At3g19000 – 2-oxoglutarate (2OG) and Fe(II)-dependent oxygenase superfamily protein, Arabidopsis thaliana

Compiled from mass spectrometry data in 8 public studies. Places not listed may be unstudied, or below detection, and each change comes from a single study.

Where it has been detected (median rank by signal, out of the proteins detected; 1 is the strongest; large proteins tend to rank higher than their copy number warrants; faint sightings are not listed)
• whole plant	rank 3800 of 7700 (2 studies, 2700 to 4900)
• seed	rank 5200 of 7800 (1 study)

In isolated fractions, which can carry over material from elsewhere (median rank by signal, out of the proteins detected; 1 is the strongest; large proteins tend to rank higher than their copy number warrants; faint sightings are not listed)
• leaf apoplast, apoplastic fluid	rank 480 of 1800 (1 study)

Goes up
• seedlings of Arabidopsis thaliana Col-0; 150 mM NaCl for 2 days vs untreated, in Col-0: 2.9x (n=3)
• shoots of Arabidopsis thaliana seedlings; 48 h phosphate resupply vs continued phosphate starvation: 3.5x (n=4)

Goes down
• leaves of 28-day-old Arabidopsis thaliana plants; pNHP1 line vs wild type: 2.2x (n=3)
• leaves of 28-day-old Arabidopsis thaliana plants; pNHP2 line vs wild type: 1.9x (n=3)
• Arabidopsis thaliana Col-0 plants; carbon starvation vs control with carbon: 1.7x (n=4)
• Arabidopsis thaliana plants; carbon starvation vs control with carbon, in atg7 knockout: 1.6x (n=4)
• Arabidopsis thaliana plants; carbon starvation vs control with carbon, in atg8 nine-gene mutant: 2.3x (n=4)

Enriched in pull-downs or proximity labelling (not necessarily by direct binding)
• transgenic Arabidopsis thaliana seedlings expressing TurboID fusions, grown 16 days on 14N or 15N medium; BIN2-YFP-TurboID vs YFP-YFP-TurboID proximity labeling: 6.3x (n=2)